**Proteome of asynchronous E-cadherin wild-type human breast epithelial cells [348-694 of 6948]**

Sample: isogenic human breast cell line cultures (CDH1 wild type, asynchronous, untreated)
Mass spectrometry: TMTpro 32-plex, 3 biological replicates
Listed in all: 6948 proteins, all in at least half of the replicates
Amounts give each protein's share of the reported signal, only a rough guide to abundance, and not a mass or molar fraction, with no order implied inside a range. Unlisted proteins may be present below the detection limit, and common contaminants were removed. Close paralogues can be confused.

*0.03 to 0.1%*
ABCC1 (Multidrug resistance-associated protein 1) [P33527]; ABCF2 (ATP-binding cassette sub-family F member 2) [Q9UG63]; ACAA2 (3-ketoacyl-CoA thiolase, mitochondrial) [P42765]; ACADVL (Very long-chain specific acyl-CoA dehydrogenase, mitochondrial) [P49748]; ACO2 (Aconitate hydratase, mitochondrial) [Q99798]; ACSL4 (Long-chain-fatty-acid--CoA ligase 4) [O60488]; ACTR2 (Actin-related protein 2) [P61160]; ACTR3 (Actin-related protein 3) [P61158]; ADH5 (Alcohol dehydrogenase class-3) [P11766]; AGPS (Alkyldihydroxyacetonephosphate synthase, peroxisomal) [O00116]; AHCTF1 (Protein ELYS) [Q8WYP5]; AHCY (Adenosylhomocysteinase) [P23526]; AHSA1 (Activator of 90 kDa heat shock protein ATPase homolog 1) [O95433]; AIFM1 (Apoptosis-inducing factor 1, mitochondrial) [O95831]; AIMP1 (Aminoacyl tRNA synthase complex-interacting multifunctional protein 1) [Q12904]; AKAP13 (A-kinase anchor protein 13) [Q12802]; ALDH1A3 (Retinaldehyde dehydrogenase 3) [P47895]; ALDH7A1 (Alpha-aminoadipic semialdehyde dehydrogenase) [P49419]; ANKFY1 (Rabankyrin-5) [Q9P2R3]; ANXA5 (Annexin A5) [P08758]; AP2A1 (AP-2 complex subunit alpha-1) [O95782]; AP2A2 (AP-2 complex subunit alpha-2) [O94973]; AP3B1 (AP-3 complex subunit beta-1) [O00203]; AP3M1 (AP-3 complex subunit mu-1) [Q9Y2T2]; ARHGEF1 (Rho guanine nucleotide exchange factor 1) [Q92888]; ATL3 (Atlastin-3) [Q6DD88]; ATP5F1B (ATP synthase F(1) complex subunit beta, mitochondrial) [P06576].
ATP5F1C (ATP synthase F(1) complex subunit gamma, mitochondrial) [P36542]; ATXN10 (Ataxin-10) [Q9UBB4]; ATXN2L (Ataxin-2-like protein) [Q8WWM7]; BAZ1A (Bromodomain adjacent to zinc finger domain protein 1A) [Q9NRL2]; BMS1 (Ribosome biogenesis protein BMS1 homolog) [Q14692]; BTF3 (Transcription factor BTF3) [P20290]; CACYBP (Calcyclin-binding protein) [Q9HB71]; CALR (Calreticulin) [P27797]; CALU (Calumenin) [O43852]; CAMSAP2 (Calmodulin-regulated spectrin-associated protein 2) [Q08AD1]; CANX (Calnexin) [P27824]; CAPG (Macrophage-capping protein) [P40121]; CAPN1 (Calpain-1 catalytic subunit) [P07384]; CAPZA2 (F-actin-capping protein subunit alpha-2) [P47755]; CASP8 (Caspase-8) [Q14790]; CAST (Calpastatin) [P20810]; CAVIN1 (Caveolae-associated protein 1) [Q6NZI2]; CCT6A (T-complex protein 1 subunit zeta) [P40227]; CDC37 (Hsp90 co-chaperone Cdc37) [Q16543]; CDC42 (Cell division control protein 42 homolog) [P60953]; CDC5L (Cell division cycle 5-like protein) [Q99459]; CDV3 (Protein CDV3 homolog) [Q9UKY7]; CEBPZ (CCAAT/enhancer-binding protein zeta) [Q03701]; CEP170 (Centrosomal protein of 170 kDa) [Q5SW79]; CKAP4 (Cytoskeleton-associated protein 4) [Q07065]; CNN2 (Calponin-2) [Q99439]; COPB2 (Coatomer subunit beta') [P35606].
COPG1 (Coatomer subunit gamma-1) [Q9Y678]; COTL1 (Coactosin-like protein) [Q14019]; CTSD (Cathepsin D) [P07339]; CYRIB (CYFIP-related Rac1 interactor B) [Q9NUQ9]; DAP3 (Small ribosomal subunit protein mS29) [P51398]; DBN1 (Drebrin) [Q16643]; DCTN1 (Dynactin subunit 1) [Q14203]; DDB1 (DNA damage-binding protein 1) [Q16531]; DDX18 (ATP-dependent RNA helicase DDX18) [Q9NVP1]; DDX24 (ATP-dependent RNA helicase DDX24) [Q9GZR7]; DDX47 (Probable ATP-dependent RNA helicase DDX47) [Q9H0S4]; DDX6 (Probable ATP-dependent RNA helicase DDX6) [P26196]; DHX15 (ATP-dependent RNA helicase DHX15) [O43143]; DHX36 (ATP-dependent DNA/RNA helicase DHX36) [Q9H2U1]; DIAPH1 (Protein diaphanous homolog 1) [O60610]; DIDO1 (Death-inducer obliterator 1) [Q9BTC0]; DLAT (Dihydrolipoyllysine-residue acetyltransferase component of pyruvate dehydrogenase complex, mitochondrial) [P10515]; DNM2 (Dynamin-2) [P50570]; DNMT1 (DNA (cytosine-5)-methyltransferase 1) [P26358]; DOCK5 (Dedicator of cytokinesis protein 5) [Q9H7D0]; DPP3 (Dipeptidyl peptidase 3) [Q9NY33]; DPYSL2 (Dihydropyrimidinase-related protein 2) [Q16555]; DSTN (Destrin) [P60981]; DYNC1H1 (Cytoplasmic dynein 1 heavy chain 1) [Q14204]; DYNC1I2 (Cytoplasmic dynein 1 intermediate chain 2) [Q13409]; DYNC1LI1 (Cytoplasmic dynein 1 light intermediate chain 1) [Q9Y6G9]; ECPAS (Proteasome adapter and scaffold protein ECM29) [Q5VYK3].
EEF1D (Elongation factor 1-delta) [P29692]; EHBP1 (EH domain-binding protein 1) [Q8NDI1]; EIF2AK2 (Interferon-induced, double-stranded RNA-activated protein kinase) [P19525]; EIF2S1 (Eukaryotic translation initiation factor 2 subunit 1) [P05198]; EIF3B (Eukaryotic translation initiation factor 3 subunit B) [P55884]; EIF3J (Eukaryotic translation initiation factor 3 subunit J) [O75822]; EIF4A3 (Eukaryotic initiation factor 4A-III) [P38919]; EIF4B (Eukaryotic translation initiation factor 4B) [P23588]; EIF4G3 (Eukaryotic translation initiation factor 4 gamma 3) [O43432]; ELP1 (Elongator complex protein 1) [O95163]; EPB41L2 (Band 4.1-like protein 2) [O43491]; EPPK1 (Epiplakin) [P58107]; EPS15 (Epidermal growth factor receptor substrate 15) [P42566]; EPS8L2 (Epidermal growth factor receptor kinase substrate 8-like protein 2) [Q9H6S3]; ERBIN (Erbin) [Q96RT1]; ESD (S-formylglutathione hydrolase) [P10768]; ETFA (Electron transfer flavoprotein subunit alpha, mitochondrial) [P13804]; EZR (Ezrin) [P15311]; FAM120A (Constitutive coactivator of PPAR-gamma-like protein 1) [Q9NZB2]; FARSB (Phenylalanine--tRNA ligase beta subunit) [Q9NSD9]; FBL (rRNA 2'-O-methyltransferase fibrillarin) [P22087]; FDFT1 (Squalene synthase) [P37268]; FKBP15 (FK506-binding protein 15) [Q5T1M5]; FLII (Protein flightless-1 homolog) [Q13045]; FTSJ3 (pre-rRNA 2'-O-ribose RNA methyltransferase FTSJ3) [Q8IY81]; G3BP1 (Ras GTPase-activating protein-binding protein 1) [Q13283]; GAK (Cyclin-G-associated kinase) [O14976].
GALNT2 (Polypeptide N-acetylgalactosaminyltransferase 2) [Q10471]; GANAB (Neutral alpha-glucosidase AB) [Q14697]; GBF1 (Golgi-specific brefeldin A-resistance guanine nucleotide exchange factor 1) [Q92538]; GFPT1 (Glutamine--fructose-6-phosphate aminotransferase [isomerizing] 1) [Q06210]; GIGYF2 (GRB10-interacting GYF protein 2) [Q6Y7W6]; GLS (Glutaminase kidney isoform, mitochondrial) [O94925]; GMPS (GMP synthase [glutamine-hydrolyzing]) [P49915]; GNL3 (Guanine nucleotide-binding protein-like 3) [Q9BVP2]; GOLGA3 (Golgin subfamily A member 3) [Q08378]; GOLGA4 (Golgin subfamily A member 4) [Q13439]; GOLGB1 (Golgin subfamily B member 1) [Q14789]; GPD2 (Glycerol-3-phosphate dehydrogenase, mitochondrial) [P43304]; GRPEL1 (GrpE protein homolog 1, mitochondrial) [Q9HAV7]; GTPBP4 (GTP-binding protein 4) [Q9BZE4]; H1-5 (Histone H1.5) [P16401]; HK1 (Hexokinase-1) [P19367]; HK2 (Hexokinase-2) [P52789]; HMGB1 (High mobility group protein B1) [P09429]; HNRNPA1 (Heterogeneous nuclear ribonucleoprotein A1) [P09651]; HNRNPC (Heterogeneous nuclear ribonucleoproteins C1/C2) [P07910]; HNRNPM (Heterogeneous nuclear ribonucleoprotein M) [P52272]; HSD17B4 (Peroxisomal multifunctional enzyme type 2) [P51659]; HSP90B1 (Endoplasmin) [P14625]; HSPA9 (Stress-70 protein, mitochondrial) [P38646]; HUWE1 (E3 ubiquitin-protein ligase HUWE1) [Q7Z6Z7]; IARS1 (Isoleucine--tRNA ligase, cytoplasmic) [P41252]; IARS2 (Isoleucine--tRNA ligase, mitochondrial) [Q9NSE4].
IDH1 (Isocitrate dehydrogenase [NADP] cytoplasmic) [O75874]; IDI1 (Isopentenyl-diphosphate Delta-isomerase 1) [Q13907]; IGF2R (Cation-independent mannose-6-phosphate receptor) [P11717]; IL1B (Interleukin-1 beta) [P01584]; ILF2 (Interleukin enhancer-binding factor 2) [Q12905]; INF2 (Inverted formin-2) [Q27J81]; ITCH (E3 ubiquitin-protein ligase Itchy homolog) [Q96J02]; ITGA3 (Integrin alpha-3) [P26006]; ITGB1 (Integrin beta-1) [P05556]; ITPA (Inosine triphosphate pyrophosphatase) [Q9BY32]; ITPR3 (Inositol 1,4,5-trisphosphate-gated calcium channel ITPR3) [Q14573]; JUP (Junction plakoglobin) [P14923]; KHSRP (Far upstream element-binding protein 2) [Q92945]; KIAA1671 (Uncharacterized protein KIAA1671) [Q9BY89]; KIF5B (Kinesin-1 heavy chain) [P33176]; KLC1 (Kinesin light chain 1) [Q07866]; KPNA2 (Importin subunit alpha-1) [P52292]; KPNA3 (Importin subunit alpha-4) [O00505]; KPNA4 (Importin subunit alpha-3) [O00629]; KYNU (Kynureninase) [Q16719]; LAMB3 (Laminin subunit beta-3) [Q13751]; LAMC2 (Laminin subunit gamma-2) [Q13753]; LAP3 (Cytosol aminopeptidase) [P28838]; LARP1 (La-related protein 1) [Q6PKG0]; LCP1 (Plastin-2) [P13796]; LMNB1 (Lamin-B1) [P20700]; LRBA (Lipopolysaccharide-responsive and beige-like anchor protein) [P50851].
LRPPRC (Leucine-rich PPR motif-containing protein, mitochondrial) [P42704]; MAPRE1 (Microtubule-associated protein RP/EB family member 1) [Q15691]; MAT2A (S-adenosylmethionine synthase isoform type-2) [P31153]; MCM2 (DNA replication licensing factor MCM2) [P49736]; MDC1 (Mediator of DNA damage checkpoint protein 1) [Q14676]; MDH1 (Malate dehydrogenase, cytoplasmic) [P40925]; MFN2 (Mitofusin-2) [O95140]; MRPS27 (Small ribosomal subunit protein mS27) [Q92552]; MSN (Moesin) [P26038]; MT2A (Metallothionein-2) [P02795]; MTDH (Protein LYRIC) [Q86UE4]; MTHFD1L (Monofunctional C1-tetrahydrofolate synthase, mitochondrial) [Q6UB35]; MTOR (Serine/threonine-protein kinase mTOR) [P42345]; MTR (Methionine synthase) [Q99707]; MVK (Mevalonate kinase) [Q03426]; MYO18A (Unconventional myosin-XVIIIa) [Q92614]; NAMPT (Nicotinamide phosphoribosyltransferase) [P43490]; NARS1 (Asparagine--tRNA ligase, cytoplasmic) [O43776]; NAT10 (RNA cytidine acetyltransferase) [Q9H0A0]; NCKAP1 (Nck-associated protein 1) [Q9Y2A7]; NCL (Nucleolin) [P19338]; NDUFS2 (NADH dehydrogenase [ubiquinone] iron-sulfur protein 2, mitochondrial) [O75306]; NOLC1 (Nucleolar and coiled-body phosphoprotein 1) [Q14978]; NONO (Non-POU domain-containing octamer-binding protein) [Q15233]; NOP14 (Nucleolar protein 14) [P78316]; NOP56 (Nucleolar protein 56) [O00567]; NOP58 (Nucleolar protein 58) [Q9Y2X3].
NPEPPS (Puromycin-sensitive aminopeptidase) [P55786]; NUDC (Nuclear migration protein nudC) [Q9Y266]; NUP153 (Nuclear pore complex protein Nup153) [P49790]; NUP160 (Nuclear pore complex protein Nup160) [Q12769]; NUP214 (Nuclear pore complex protein Nup214) [P35658]; NUP50 (Nuclear pore complex protein Nup50) [Q9UKX7]; NUP54 (Nucleoporin p54) [Q7Z3B4]; NUP93 (Nuclear pore complex protein Nup93) [Q8N1F7]; OLA1 (Obg-like ATPase 1) [Q9NTK5]; OXSR1 (Serine/threonine-protein kinase OSR1) [O95747]; P4HB (Protein disulfide-isomerase) [P07237]; PABPC4 (Polyadenylate-binding protein 4) [Q13310]; PAPOLA (Poly(A) polymerase alpha) [P51003]; PARK7 (Parkinson disease protein 7) [Q99497]; PARP4 (Protein mono-ADP-ribosyltransferase PARP4) [Q9UKK3]; PAWR (PRKC apoptosis WT1 regulator protein) [Q96IZ0]; PCM1 (Pericentriolar material 1 protein) [Q15154]; PDS5B (Sister chromatid cohesion protein PDS5 homolog B) [Q9NTI5]; PFKM (ATP-dependent 6-phosphofructokinase, muscle type) [P08237]; PGM2 (Phosphopentomutase) [Q96G03]; PIK3C2A (Phosphatidylinositol 4-phosphate 3-kinase C2 domain-containing subunit alpha) [O00443]; PITRM1 (Presequence protease, mitochondrial) [Q5JRX3]; PLAA (Phospholipase A-2-activating protein) [Q9Y263]; PLEC (Plectin) [Q15149]; PLIN3 (Perilipin-3) [O60664]; PNP (Purine nucleoside phosphorylase) [P00491]; PNPT1 (Polyribonucleotide nucleotidyltransferase 1, mitochondrial) [Q8TCS8].
POLR1A (DNA-directed RNA polymerase I subunit RPA1) [O95602]; POP1 (Ribonucleases P/MRP protein subunit POP1) [Q99575]; PPA2 (Inorganic pyrophosphatase 2, mitochondrial) [Q9H2U2]; PPFIBP1 (Liprin-beta-1) [Q86W92]; PPIB (Peptidyl-prolyl cis-trans isomerase B) [P23284]; PPID (Peptidyl-prolyl cis-trans isomerase D) [Q08752]; PPME1 (Protein phosphatase methylesterase 1) [Q9Y570]; PPP1R12A (Protein phosphatase 1 regulatory subunit 12A) [O14974]; PPP2R1A (Serine/threonine-protein phosphatase 2A 65 kDa regulatory subunit A alpha isoform) [P30153]; PPP4R2 (Serine/threonine-protein phosphatase 4 regulatory subunit 2) [Q9NY27]; PPP6R3 (Serine/threonine-protein phosphatase 6 regulatory subunit 3) [Q5H9R7]; PRDX5 (Peroxiredoxin-5, mitochondrial) [P30044]; PRDX6 (Peroxiredoxin-6) [P30041]; PREP (Prolyl endopeptidase) [P48147]; PRKDC (DNA-dependent protein kinase catalytic subunit) [P78527]; PRPF19 (Pre-mRNA-processing factor 19) [Q9UMS4]; PRPF8 (Pre-mRNA-processing-splicing factor 8) [Q6P2Q9]; PSAT1 (Phosphoserine aminotransferase) [Q9Y617]; PSMA4 (Proteasome subunit alpha type-4) [P25789]; PSMA6 (Proteasome subunit alpha type-6) [P60900]; PSMA7 (Proteasome subunit alpha type-7) [O14818]; PSMC2 (26S proteasome regulatory subunit 7) [P35998]; PSMC5 (26S proteasome regulatory subunit 8) [P62195]; PSMD12 (26S proteasome non-ATPase regulatory subunit 12) [O00232]; PSMD13 (26S proteasome non-ATPase regulatory subunit 13) [Q9UNM6]; PSMD4 (26S proteasome non-ATPase regulatory subunit 4) [P55036]; PSME4 (Proteasome activator complex subunit 4) [Q14997].
PTPN1 (Tyrosine-protein phosphatase non-receptor type 1) [P18031]; PUF60 (Poly(U)-binding-splicing factor PUF60) [Q9UHX1]; PYGL (Glycogen phosphorylase, liver form) [P06737]; RAB11B (Ras-related protein Rab-11B) [Q15907]; RAB14 (Ras-related protein Rab-14) [P61106]; RAB3GAP1 (Rab3 GTPase-activating protein catalytic subunit) [Q15042]; RABGGTA (Geranylgeranyl transferase type-2 subunit alpha) [Q92696]; RAD50 (DNA repair protein RAD50) [Q92878]; RAN (GTP-binding nuclear protein Ran) [P62826]; RAP1GDS1 (Rap1 GTPase-GDP dissociation stimulator 1) [P52306]; RBM25 (RNA-binding protein 25) [P49756]; RCC1 (Regulator of chromosome condensation) [P18754]; RCN1 (Reticulocalbin-1) [Q15293]; RCN2 (Reticulocalbin-2) [Q14257]; RNF40 (E3 ubiquitin-protein ligase BRE1B) [O75150]; RNPEP (Aminopeptidase B) [Q9H4A4]; RO60 (RNA-binding protein RO60) [P10155]; RPA1 (Replication protein A 70 kDa DNA-binding subunit) [P27694]; RPL10 (Large ribosomal subunit protein uL16) [P27635]; RPL23A (Large ribosomal subunit protein uL23) [P62750]; RPL5 (Large ribosomal subunit protein uL18) [P46777]; RPN2 (Dolichyl-diphosphooligosaccharide--protein glycosyltransferase subunit 2) [P04844]; RPS10 (Small ribosomal subunit protein eS10) [P46783]; RPS19 (Small ribosomal subunit protein eS19) [P39019]; RPS24 (Small ribosomal subunit protein eS24) [P62847]; RPS3A (Small ribosomal subunit protein eS1) [P61247]; RPS5 (Small ribosomal subunit protein uS7) [P46782].
RPS7 (Small ribosomal subunit protein eS7) [P62081]; RPS8 (Small ribosomal subunit protein eS8) [P62241]; RPS9 (Small ribosomal subunit protein uS4) [P46781]; RPTOR (Regulatory-associated protein of mTOR) [Q8N122]; RSF1 (Remodeling and spacing factor 1) [Q96T23]; RUVBL2 (RuvB-like 2) [Q9Y230]; S100A14 (Protein S100-A14) [Q9HCY8]; SAMD9 (Sterile alpha motif domain-containing protein 9) [Q5K651]; SARG (Specifically androgen-regulated gene protein) [Q9BW04]; SART1 (U4/U6.U5 tri-snRNP-associated protein 1) [O43290]; SART3 (Spliceosome associated factor 3, U4/U6 recycling protein) [Q15020]; SCAF11 (Protein SCAF11) [Q99590]; SEC63 (Translocation protein SEC63 homolog) [Q9UGP8]; SEPTIN2 (Septin-2) [Q15019]; SF3A3 (Splicing factor 3A subunit 3) [Q12874]; SF3B2 (Splicing factor 3B subunit 2) [Q13435]; SKIC3 (Superkiller complex protein 3) [Q6PGP7]; SKP1 (S-phase kinase-associated protein 1) [P63208]; SLC16A3 (Monocarboxylate transporter 4) [O15427]; SLK (STE20-like serine/threonine-protein kinase) [Q9H2G2]; SMARCC1 (SWI/SNF complex subunit SMARCC1) [Q92922]; SMC2 (Structural maintenance of chromosomes protein 2) [O95347]; SMCHD1 (Structural maintenance of chromosomes flexible hinge domain-containing protein 1) [A6NHR9]; SMS (Spermine synthase) [P52788]; SND1 (Staphylococcal nuclease domain-containing protein 1) [Q7KZF4]; SNX6 (Sorting nexin-6) [Q9UNH7]; SRGAP2 (SLIT-ROBO Rho GTPase-activating protein 2) [O75044].
SRP54 (Signal recognition particle subunit SRP54) [P61011]; SRPRA (Signal recognition particle receptor subunit alpha) [P08240]; SRRM2 (Serine/arginine repetitive matrix protein 2) [Q9UQ35]; SRRT (Serrate RNA effector molecule homolog) [Q9BXP5]; STAT1 (Signal transducer and activator of transcription 1-alpha/beta) [P42224]; SUCLA2 (Succinate--CoA ligase [ADP-forming] subunit beta, mitochondrial) [Q9P2R7]; SUPT5H (Transcription elongation factor SPT5) [O00267]; SUPT6H (Transcription elongation factor SPT6) [Q7KZ85]; SYMPK (Symplekin) [Q92797]; TACC2 (Transforming acidic coiled-coil-containing protein 2) [O95359]; TAGLN (Transgelin) [Q01995]; TARS1 (Threonine--tRNA ligase 1, cytoplasmic) [P26639]; TBC1D2 (TBC1 domain family member 2A) [Q9BYX2]; TBCE (Tubulin-specific chaperone E) [Q15813]; TFG (Protein TFG) [Q92734]; TGFBI (Transforming growth factor-beta-induced protein ig-h3) [Q15582]; THOC1 (THO complex subunit 1) [Q96FV9]; TJP1 (Tight junction protein 1) [Q07157]; TMED10 (Transmembrane emp24 domain-containing protein 10) [P49755]; TNPO1 (Transportin-1) [Q92973]; TP53BP1 (TP53-binding protein 1) [Q12888]; TPP2 (Tripeptidyl-peptidase 2) [P29144]; TRIM16 (Tripartite motif-containing protein 16) [O95361]; TRIM25 (E3 ubiquitin/ISG15 ligase TRIM25) [Q14258]; TRIO (Triple functional domain protein) [O75962]; TRIP11 (Thyroid receptor-interacting protein 11) [Q15643]; TUFM (Elongation factor Tu, mitochondrial) [P49411].
TXN (Thioredoxin) [P10599]; TXNL1 (Thioredoxin-like protein 1) [O43396]; UAP1 (UDP-N-acetylhexosamine pyrophosphorylase) [Q16222]; UBA2 (SUMO-activating enzyme subunit 2) [Q9UBT2]; UNC45A (Protein unc-45 homolog A) [Q9H3U1]; UQCRC1 (Cytochrome b-c1 complex subunit 1, mitochondrial) [P31930]; UQCRC2 (Cytochrome b-c1 complex subunit 2, mitochondrial) [P22695]; UQCRFS1 (Cytochrome b-c1 complex subunit Rieske, mitochondrial) [P47985]; USO1 (General vesicular transport factor p115) [O60763]; USP10 (Ubiquitin carboxyl-terminal hydrolase 10) [Q14694]; USP7 (Ubiquitin carboxyl-terminal hydrolase 7) [Q93009]; UTRN (Utrophin) [P46939]; VAT1 (Synaptic vesicle membrane protein VAT-1 homolog) [Q99536]; VDAC2 (Non-selective voltage-gated ion channel VDAC2) [P45880]; VPS26A (Vacuolar protein sorting-associated protein 26A) [O75436]; VWA8 (von Willebrand factor A domain-containing protein 8) [A3KMH1]; WDR3 (WD repeat-containing protein 3) [Q9UNX4]; WDR44 (WD repeat-containing protein 44) [Q5JSH3]; YARS1 (Tyrosine--tRNA ligase, cytoplasmic) [P54577]; YLPM1 (YLP motif-containing protein 1) [P49750]; YWHAQ (14-3-3 protein theta) [P27348]; ZCCHC8 (Zinc finger CCHC domain-containing protein 8) [Q6NZY4]; ZNF638 (Zinc finger protein 638) [Q14966].